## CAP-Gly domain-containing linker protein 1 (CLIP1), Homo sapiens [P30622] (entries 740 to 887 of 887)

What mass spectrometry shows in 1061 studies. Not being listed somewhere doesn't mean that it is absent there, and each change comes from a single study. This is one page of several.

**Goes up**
M1 polarization (LPS + IFN-gamma) vs M2 polarization (IL-4 + IL-13), in in vitro polarized macrophages derived from blood monocytes of healthy donors: 1.6x (n=3)
CAF-induced MDSC vs immature dendritic cells, in monocyte-derived myeloid cells from healthy human blood donors: 1.6x (n=3)
EZH2 inhibitor vs DMSO, in human OCI-Ly18 diffuse large B cell lymphoma cells: 1.5x (n=4)
day 8 vs day 0 of neuronal induction, 2D culture, in human ReNcell neural stem cells differentiated into neurons: 1.4x (n=2)
day 18 vs day 0 of neuronal induction, 2D culture, in human ReNcell neural stem cells differentiated into neurons: 1.3x (n=2)
48 h after enzymatic dissociation vs undissociated monolayer, in human induced pluripotent stem cell-derived retinal pigment epithelium monolayers: 1.4x (n=3)
CTCF degradation by IAA (48 h) vs untreated, in human SEM B-cell acute lymphoblastic leukemia cells carrying an auxin-inducible degron on CTCF: 1.4x (n=3)
10 µM TBBPA vs DMSO (8 days), in in vitro differentiated human SGBS adipocytes: 1.6x (n=4)
differentiated vs undifferentiated, wild type, in human SH-SY5Y neuroblastoma cells: 1.7x (n=3)
FT671 vs DMSO, undifferentiated, in human SH-SY5Y neuroblastoma cells: 1.7x (n=3)
PMA-differentiated M0 macrophages vs undifferentiated THP-1 monocytes, in PMA-differentiated human THP-1 macrophages vs human THP-1 cells: 2x (n=3)
prostratin vs untreated, in human U1 promonocytic cells latently infected with HIV-1: 1.4x (n=3)
CPSF6 knockdown vs non-silencing control, both at 37 °C, in human U-2 OS osteosarcoma cells: 1.6x (n=4)
CPSF6 knockdown vs non-silencing control, both at 39 °C, in human U-2 OS osteosarcoma cells: 1.7x (n=4)
etoposide-resistant WERI-ETOR vs parental WERI-RB1, in human WERI-RB1 retinoblastoma cells: 1.6x (n=5)

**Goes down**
6 Gy irradiation (48 h) vs untreated, in PBRM1 knockout cells, in human 1BR3-hTERT immortalized fibroblasts: 1.4x (n=2)
actinomycin D + nutlin-3a vs untreated, in human A549 lung carcinoma cells (lysate): 2.3x (n=3)
PRDX6 knockdown vs control siRNA, both with 4 Gy ionizing radiation, in human A549 lung carcinoma cells: 2.6x (n=3)
adipogenic differentiation (14 days) vs undifferentiated, in human bone marrow-derived mesenchymal stromal cells expanded in culture: 7.9x (n=5)
60 days of differentiation vs undifferentiated stem cells, in human neocortex-derived neuroepithelial stem cell cultures: 5.4x (n=3)
120 days of differentiation vs undifferentiated stem cells, in human neocortex-derived neuroepithelial stem cell cultures: 2.3x (n=2)
rosiglitazone vs solvent control, in adipocytes differentiated in culture from stromal vascular fraction cells of human subcutaneous adipose tissue: 1.9x (n=7)
Barrett's esophagus vs normal esophagus, in esophageal biopsies from humans: 4.4x (n=5)
5 µM FRB56 vs untreated, in patient-derived GNS166 glioma stem cells cultured as adherent neural stem cell cultures: 1.6x (n=4)
ATP5MG-tFT expression vs no fusion protein, in human HEK293 Flp-In T-REx cells: quantified only in no fusion (n=4)
ATP5MG-tFT vs ILE-Deg-tFT expression, in human HEK293 Flp-In T-REx cells: quantified only in ILE-Deg-tFT (n=4)
MG132 vs DMSO in cysteine-free medium, in human HEK293T cells: 1.5x (n=4)
HNF4A DNA-binding domain deletion vs wild type, at day 9, in hepatic progenitor cells (day 9 of differentiation) derived from human embryonic stem cells: 1.9x (n=4)
narciclasine (24 h) vs DMSO, in human HMC3 microglial cells: 1.5x (n=3)
Torin2 (24 h) vs DMSO, in human HMC3 microglial cells: 1.5x (n=3)
iPSC 201B7 vs parental dermal fibroblasts, in human induced pluripotent stem cells 201B7 vs human dermal fibroblasts HDF1388 in culture: 3.9x (n=3)
aneurysm tissue without thrombus vs control aorta, in infrarenal abdominal aorta tissue from human adults: 3.9x (n=5)
passage 0 vs day 17 of differentiation, in human induced pluripotent stem cells differentiated into keratinocytes in culture: 1.8x (n=5)
HSV-1 (MOI 0.1, 5 days) vs mock infection, in human iPSC-derived (KOLF2.1J) neurons differentiated for 21 days: 2.1x (n=3)
HSV-1 (MOI 1, 5 days) vs mock infection, in human iPSC-derived (KOLF2.1J) neurons differentiated for 21 days: 2.8x (n=3)
chronic BRAF-inhibitor resistant vs parental, both DMSO-treated, in human K029A melanoma cells: 1.8x (n=3)
ATP6V1E1 knockdown vs non-targeting control, in lysosomes isolated by Lyso-IP from human K562 CRISPRi cells (total lysosomal extract): 1.7x (n=3)
imatinib-resistant ImR vs parental K562, both drug-free, in human K562 chronic myeloid leukemia cells and their imatinib-resistant derivative ImR: 1.7x (n=4)
TGF-β1 (96 h) vs untreated, in culture medium of human kidney PDGFRβ+ mesenchymal cells: 1.4x (n=3)
differentiation day 1 (24 h) vs proliferating myoblasts (day -1), in immortalized human KM155C25 skeletal muscle satellite cells: 1.4x (n=3)
differentiation day 2 (48 h) vs proliferating myoblasts (day -1), in immortalized human KM155C25 skeletal muscle satellite cells: 1.3x (n=3)
hepatocellular carcinoma vs intrahepatic cholangiocarcinoma on normal liver, in fresh-frozen tumour tissue from patients with liver or bile duct cancers: 8x (n=6)
LNCaP prostate cancer cells vs benign RWPE-1 cells, both in MEM, in human LNCaP prostate cancer cells vs human RWPE-1 benign prostate epithelial cells: 2x (n=3)
large cell neuroendocrine carcinoma vs adenocarcinoma, in early-stage non-small cell lung cancer tumours: 1.3x (n=10)
long-term estrogen deprivation vs parental regular medium, in human MCF7 breast cancer cells: 1.6x (n=3)
500 nM brequinar (7 days) vs DMSO, in human PaTu-8902 pancreatic cancer cells: 1.4x (n=3)
5 uM brequinar (24 h) vs DMSO, in human PaTu-8988T pancreatic cancer cells: 1.3x (n=3)
STAU1 knockdown vs control, in human RD embryonal rhabdomyosarcoma cells: 4.5x (n=3)
day 18 vs day 0 of neuronal induction, 3D culture, in human ReNcell neural stem cells differentiated into neurons: 1.3x (n=2)
KSFM vs MEM culture medium in RWPE-1 cells, in human RWPE-1 benign prostate epithelial cells: 1.5x (n=3)

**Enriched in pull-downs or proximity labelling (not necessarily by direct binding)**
TurboID-SCAPER pull-down vs untagged cells, both with combretastatin A4, in streptavidin pull-downs of biotinylated proteins from human Flp-In T-REx HEK293 cells: 2.8x (n=2)
APEX2-ULK1 vs APEX2 alone, both with non-targeting siRNA, in APEX2 proximity-labelling streptavidin pull-downs from human HEK293 Flp-In T-REx cells: 6.9x (n=3)
APEX2-HspB2 with equimolar HspB3 vs APEX2-NLS control, in streptavidin pull-downs of biotinylated proteins from human HEK293T cells: 2.3x (n=2)
CLIP1-ROS1 pull-down vs empty vector pull-down, in affinity purifications from immortalized normal human astrocytes: 2.3x (n=3)
STAT1-TurboID vs TurboID-GFP, both with IFN-α2 for 120 min, in streptavidin pull-downs of biotinylated proteins from human MRC-5/hTERT lung fibroblasts expressing TurboID fusions: 5.4x (n=3)
miniTurbo-mCherry-p62 proximity labelling vs mCherry-p62 without miniTurbo, in streptavidin pull-downs of biotinylated proteins from human RPE1 cells stably expressing mCherry-p62: 2.2x (n=4)
Flag-Tet2CD pull-down vs empty vector pull-down, in anti-FLAG pull-downs from human SW620 colon cancer cells: 2.4x (n=3, technical repeats)
APEX2-ULK1 wild type vs APEX2 alone, both tethered to mitochondria, in APEX2 proximity-labelling streptavidin pull-downs from human U2OS Flp-In T-REx cells expressing mitochondria-anchored FRB-FIS1: 7.2x (n=3)

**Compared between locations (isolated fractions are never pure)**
nucleus vs cytosol, resting cells, in Homo sapiens CD4+ T cells: 2.7x lower (n=3)
membrane/organelle fraction vs cytosol, resting cells, in Homo sapiens CD4+ T cells: 3.1x lower (n=3)
isolated cerebral vessels vs bulk cortical tissue, in cortical brain tissue of healthy adult humans: 3x lower (n=4)
nucleus vs cytoplasm in mock-infected cells, in Homo sapiens cultured cells: 2x higher (n=4)
supermeres vs extracellular vesicle pellet, 3D culture, in conditioned medium of human DiFi colorectal cancer cells: quantified only in Supermere 3D (n=3)
fibroblasts vs iPSCs, in Homo sapiens: 3.5x higher (n=3)
foreskin fibroblasts vs H9 embryonic stem cells, in Homo sapiens: 2.6x higher (n=3)
foreskin fibroblasts vs HS980 embryonic stem cells, in Homo sapiens: 2.3x higher (n=3)
nuclear vs cytoplasmic fraction, mock-infected, in Homo sapiens foreskin fibroblasts: 2.5x lower (n=3)
microsomes vs cell lysate, in human HEK293T cells expressing cleavable epitope-tagged REEP5: 1.6x lower (n=3)
microsomes vs cell lysate, in human HEK293T cells expressing cleavable epitope-tagged SEC61b: 1.8x lower (n=3)
hepatic stellate cells vs hepatocytes, in Homo sapiens: 2.3x higher (n=3)
HLE cells vs PH5CH hepatocytes, in Homo sapiens: 1.5x higher (n=3)
HT-29 cells vs iPSCs, in Homo sapiens: 2.2x higher (n=3)
HUVECs vs iPSCs, in Homo sapiens: 5.9x higher (n=3)
neurites vs somata, wild-type ZNF804A, in Homo sapiens iPSC-derived cortical neurons: 1.9x higher (n=5)
100,000 g pellet vs 10,000 g pellet, in extracellular vesicles from conditioned medium of human Jurkat cells: 1.9x lower (n=3)
KURAMOCHI vs OVSAHO cells, in Homo sapiens: 1.6x higher (n=6)
low-density vs normal-density neutrophils, both from G-CSF-treated donors, in Homo sapiens: 3.7x lower (n=6)
nucleus vs whole cell input, in human neural stem cells: 2.6x lower (n=4)
nucleus vs cytosol, in human neural stem cells: 3.2x lower (n=4)
hSYN1::dTomato+ neurons vs SOX2::EGFP+ progenitors at day 60, in Homo sapiens: 1.3x higher (n=3)
RKO cells vs iPSCs, in Homo sapiens: 2.2x higher (n=3)
extruded nanovesicles vs whole cell lysate, in Homo sapiens trophectoderm stem cells: 9.4x lower (n=5)

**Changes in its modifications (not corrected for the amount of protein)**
K35 acetylation (P30622): KANSL2 knockout vs wild type, in human JJN3 multiple myeloma cells: 1.4x lower (n=4)
K706 acetylation (P30622): HDAC3 knockout with catalytically inactive HDAC3 vs wild type, in human HAP1 cells: 1.4x lower (n=3)
S1108 phosphorylation (P30622): okadaic acid vs untreated, in human retinal pigment epithelial cells: 2.8x higher (n=3)
S1236 phosphorylation (P30622): 10% serum (10 min) vs untreated, in human cardiac myocytes (HCM) in culture: 2.3x higher (n=4)
S1305 phosphorylation (P30622): Salmonella infection (30 min) vs uninfected, in human HCT116 cells: 1.7x higher (n=3)
S1364 phosphorylation (P30622): CRP-XL (10 µg/ml, 5 min) vs resting, in washed blood platelets from healthy adult volunteers: 1.4x lower (n=5)
S143 phosphorylation (P30622): okadaic acid vs untreated, in human retinal pigment epithelial cells: 1.9x higher (n=3)
S143 phosphorylation (P30622): 2 µM rosiglitazone vs solvent control, in differentiated human SGBS adipocytes at day 12: 1.7x lower (n=4)
S143 phosphorylation (P30622): 10 µM L41 (72 h) vs untreated, in human U251 glioblastoma cells: 1.9x lower (n=4)
S143 phosphorylation (P30622): 10 µM ALGERNON (72 h) vs untreated, in human U251 glioblastoma cells: 1.7x lower (n=4)
S143 phosphorylation (P30622): DYRK1A knockdown (doxycycline 72 h) vs same cells without doxycycline, in human U251 glioblastoma cells carrying doxycycline-inducible shRNA: 1.8x lower (n=4)
S147 phosphorylation (P30622): hypoxia and glucose deprivation vs normoxia and glucose-replete, in human 5637 bladder cancer cells: quantified only in 5637 normoxia (n=3)
S147 phosphorylation (P30622): 10% serum (10 min) vs untreated, in human cardiac myocytes (HCM) in culture: 1.5x lower (n=4)
S147 phosphorylation (P30622): 2 µM rosiglitazone vs solvent control, in differentiated human SGBS adipocytes at day 12: 1.5x lower (n=4)
S147 phosphorylation (P30622): SCF (8 min) vs untreated, in human skin-derived mast cells cultured from skin: 1.8x lower (n=3)
S147 phosphorylation (P30622): SCF (30 min) vs untreated, in human skin-derived mast cells cultured from skin: 1.8x lower (n=3)
S147 phosphorylation (P30622): SCF (8 min) vs untreated, in human skin-derived mast cells cultured from foreskin tissue: 1.8x lower (n=3)
S147 phosphorylation (P30622): SCF (30 min) vs untreated, in human skin-derived mast cells cultured from foreskin tissue: 1.8x lower (n=3)
S155 phosphorylation (P30622): 2 µM rosiglitazone vs solvent control, in differentiated human SGBS adipocytes at day 12: 5.1x lower (n=4)
S195 phosphorylation (P30622): RICTOR shRNA vs scrambled shRNA, both not irradiated, in human ACHN kidney cancer cells with RICTOR shRNA vs human ACHN kidney cancer cells with scrambled shRNA: 6.2x higher (n=4)
S195 phosphorylation (P30622): CRP-XL (10 µg/ml, 5 min) vs resting, in washed blood platelets from healthy adult volunteers: 1.7x lower (n=5)
S195 phosphorylation (P30622): monkeypox virus infection (24 h) vs mock, in human foreskin fibroblast HFF-1 cells: 1.5x lower (n=5)
S195 phosphorylation (P30622): activation for 6 h vs unstimulated, in human Jurkat T cells: 3.2x lower (n=3)
S195 phosphorylation (P30622): cisplatin for 24 h vs untreated, V5-CT45 cells, in human OVCAR5 ovarian cancer cells: 2.2x higher (n=4)
S195 phosphorylation (P30622): vvDD-IL2 vaccinia virus infection vs mock, in human PANC-1 pancreatic carcinoma cells: 1.5x lower (n=4)
S195 phosphorylation (P30622): okadaic acid vs untreated, in human retinal pigment epithelial cells: 1.7x higher (n=3)
S195 phosphorylation (P30622): LB-100 (4 µM, 12 h) vs untreated, in human SW-480 colorectal adenocarcinoma cells: 1.9x higher (n=4)
S200 phosphorylation (P30622): CRP-XL (10 µg/ml, 5 min) vs resting, in washed blood platelets from healthy adult volunteers: 1.5x lower (n=5)
S200 phosphorylation (P30622): monkeypox virus infection (24 h) vs mock, in human foreskin fibroblast HFF-1 cells: 1.8x lower (n=5)
S200 phosphorylation (P30622): cisplatin for 24 h vs untreated, V5-CT45 cells, in human OVCAR5 ovarian cancer cells: 1.8x higher (n=4)
S200 phosphorylation (P30622): vvDD-IL2 vaccinia virus infection vs mock, in human PANC-1 pancreatic carcinoma cells: 2x lower (n=4)
S200 phosphorylation (P30622): okadaic acid vs untreated, in human retinal pigment epithelial cells: 1.9x higher (n=3)
S200 phosphorylation (P30622): 2 µM rosiglitazone vs solvent control, in differentiated human SGBS adipocytes at day 12: 1.6x lower (n=4)
S200 phosphorylation (P30622): SCF (30 min) vs untreated, in human skin-derived mast cells cultured from skin: 2.5x lower (n=3)
S200 phosphorylation (P30622): SCF (30 min) vs untreated, in human skin-derived mast cells cultured from foreskin tissue: 2.5x lower (n=3)
S200 phosphorylation (P30622): 4 days vs 0 min of differentiation, in human pluripotent stem cells differentiating into cerebral organoids: 2.3x higher (n=4)
S200 phosphorylation (P30622): 8 days vs 0 min of differentiation, in human pluripotent stem cells differentiating into cerebral organoids: 1.4x higher (n=4)
S204 phosphorylation (P30622): monkeypox virus infection (24 h) vs mock, in human foreskin fibroblast HFF-1 cells: 1.8x lower (n=5)
S204 phosphorylation (P30622): cisplatin for 24 h vs untreated, V5-CT45 cells, in human OVCAR5 ovarian cancer cells: 1.7x higher (n=4)
S204 phosphorylation (P30622): vvDD-IL2 vaccinia virus infection vs mock, in human PANC-1 pancreatic carcinoma cells: 1.8x lower (n=4)
S204 phosphorylation (P30622): okadaic acid vs untreated, in human retinal pigment epithelial cells: 1.4x higher (n=3)
S204 phosphorylation (P30622): 2 µM rosiglitazone vs solvent control, in differentiated human SGBS adipocytes at day 12: 1.8x lower (n=4)
S306 phosphorylation (P30622): 30 min anti-IgM stimulation vs unstimulated, both with DMSO solvent, in human BL-2 Burkitt lymphoma cells: 1.6x higher (n=2)
S306 phosphorylation (P30622): vvDD-IL2 vaccinia virus infection vs mock, in human PANC-1 pancreatic carcinoma cells: 1.9x lower (n=4)
S306 phosphorylation (P30622): DYRK1B-SFB overexpression (doxycycline, 36 h) vs DYRK1B control line, in human RPE1 epithelial cells: 2x higher (n=2)
S310 phosphorylation (P30622): 10% serum (10 min) vs untreated, in human cardiac myocytes (HCM) in culture: 120x lower (n=4)
S310 phosphorylation (P30622): cisplatin for 24 h vs untreated, V5-CT45 cells, in human OVCAR5 ovarian cancer cells: quantified only in CT45 cisplatin 24h (n=4)
S312 phosphorylation (P30622): 10% serum (10 min) vs untreated, in human HaCaT cells: 1.8x higher (n=4)
S312 phosphorylation (P30622): 10% serum (10 min) vs untreated, in human MIA PaCa-2 cells: 1.8x higher (n=4)
S348 phosphorylation (P30622): vvDD-IL2 vaccinia virus infection vs mock, in human PANC-1 pancreatic carcinoma cells: 4.1x lower (n=4)
S348 phosphorylation (P30622): 4 days vs 0 min of differentiation, in human pluripotent stem cells differentiating into cerebral organoids: 2.2x higher (n=4)
S348 phosphorylation (P30622): 8 days vs 0 min of differentiation, in human pluripotent stem cells differentiating into cerebral organoids: 2.4x higher (n=4)
T182 phosphorylation (P30622): 10% serum (10 min) vs untreated, in human DLD-1 cells: 1.7x lower (n=4)
T182 phosphorylation (P30622): MRTX1257 (72 h) vs DMSO, in human NCI-H358 lung cancer cells: 1.5x lower (n=4)
T182 phosphorylation (P30622): MRTX1257 (24 h) vs DMSO, in human MIA PaCa-2 pancreatic cancer cells: 1.4x lower (n=4)
T182 phosphorylation (P30622): 10% serum (10 min) vs untreated, in human ML-1 cells: 2x lower (n=4)
T182 phosphorylation (P30622): vvDD-IL2 vaccinia virus infection vs mock, in human PANC-1 pancreatic carcinoma cells: 1.7x lower (n=4)
T182 phosphorylation (P30622): DYRK1B-SFB overexpression (doxycycline, 36 h) vs DYRK1B control line, in human RPE1 epithelial cells: 1.5x lower (n=2)
T182 phosphorylation (P30622): DYRK1A(WT)-SFB overexpression vs parental, in human RPE-1 retinal pigment epithelial cells: 1.3x lower (n=4)
T182 phosphorylation (P30622): kinase-dead DYRK1A(K188R)-SFB vs wild-type DYRK1A-SFB overexpression, in human RPE-1 retinal pigment epithelial cells: 1.6x higher (n=4)
T287 phosphorylation (P30622): 10% serum (10 min) vs untreated, in human BT-474 cells: 1.9x lower (n=4)
T287 phosphorylation (P30622): 10% serum (10 min) vs untreated, in human cardiac myocytes (HCM) in culture: 17x lower (n=4)
T287 phosphorylation (P30622): 10% serum (10 min) vs untreated, in human ML-1 cells: 2.4x lower (n=4)
T287 phosphorylation (P30622): vvDD-IL2 vaccinia virus infection vs mock, in human PANC-1 pancreatic carcinoma cells: 2.7x lower (n=4)
T287 phosphorylation (P30622): DYRK1A(WT)-SFB overexpression vs parental, in human RPE-1 retinal pigment epithelial cells: 2.6x lower (n=4)
T287 phosphorylation (P30622): kinase-dead DYRK1A(K188R)-SFB vs wild-type DYRK1A-SFB overexpression, in human RPE-1 retinal pigment epithelial cells: 3.1x higher (n=4)